Rattus norvegicus Ston1, Stonin-1 [A0A8I6A974]

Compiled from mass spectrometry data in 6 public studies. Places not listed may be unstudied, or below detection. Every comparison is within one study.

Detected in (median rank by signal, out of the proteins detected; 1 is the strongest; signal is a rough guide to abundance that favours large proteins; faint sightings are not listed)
  RCS cells [rank 1800 of 3400 (1 study)]
  bone marrow mesenchymal stromal cells [rank 3200 of 7300 (1 study)]
  glomerulus [rank 3100 of 6200 (1 study)]

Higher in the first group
  NHE6 knockout vs wild type [hippocampus of 8.5-month-old male rats]: 1.4× (n=7)

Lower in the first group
  angiotumoroid (tumor cells plus microvascular fragments) vs tumor cell spheroid [angiotumoroids of primary rat breast tumor cells co-cultured with adipose-derived microvascular fragments in low-attachment culture vs spheroids of primary rat breast tumor cells grown in low-attachment culture]: 2.1× (n=4)
  angiotumoroid (tumor cells plus microvascular fragments) vs microvascular fragment spheroid [angiotumoroids of primary rat breast tumor cells co-cultured with adipose-derived microvascular fragments in low-attachment culture vs spheroids of rat adipose-derived microvascular fragments grown in low-attachment culture]: 1.6× (n=4)

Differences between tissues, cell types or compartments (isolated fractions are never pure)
  tubules vs glomeruli, after ex vivo perifusion [Rattus norvegicus]: 7× lower (n=3)

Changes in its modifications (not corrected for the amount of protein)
  S215 phosphorylation (F1MAC6): hyperosmotic stress vs untreated [differentiated rat L6 myotubes]: 1.8× lower (n=3)